== Trypanosoma cruzi TCDM_00269 (SET domain-containing protein) ==

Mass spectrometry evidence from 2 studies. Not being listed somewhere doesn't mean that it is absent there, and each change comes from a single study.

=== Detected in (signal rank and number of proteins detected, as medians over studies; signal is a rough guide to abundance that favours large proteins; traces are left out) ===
cultured cells [rank 1400 of 3400 (2 studies, 1400 to 1500)]

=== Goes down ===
Trypanosoma cruzi Sylvio X10 metacyclic trypomastigotes purified from culture vs Trypanosoma cruzi Sylvio X10 epimastigotes from axenic culture; metacyclic trypomastigotes vs epimastigotes: 2× (n=4)
Trypanosoma cruzi Sylvio X10 amastigotes purified from infected H9-C2 cardiomyocyte cultures vs Trypanosoma cruzi Sylvio X10 epimastigotes from axenic culture; amastigotes vs epimastigotes: 3.7× (n=4)
Trypanosoma cruzi Sylvio X10 cell culture-derived trypomastigotes from infected H9-C2 cardiomyocyte cultures vs Trypanosoma cruzi Sylvio X10 epimastigotes from axenic culture; cell-derived trypomastigotes vs epimastigotes: 3× (n=4)